KLC2, Kinesin light chain in Macaca fascicularis [A0A2K5VQ86]

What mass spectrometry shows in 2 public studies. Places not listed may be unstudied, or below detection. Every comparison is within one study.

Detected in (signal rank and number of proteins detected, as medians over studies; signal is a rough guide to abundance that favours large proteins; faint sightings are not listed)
- spinal cord; no. 1800 of 5200 (1 study)
- cerebral cortex; no. 1800 of 5300 (1 study)

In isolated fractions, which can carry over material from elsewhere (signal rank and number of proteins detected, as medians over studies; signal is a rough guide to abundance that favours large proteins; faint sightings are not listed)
- cerebral cortex, synaptosomes; no. 1200 of 7900 (1 study)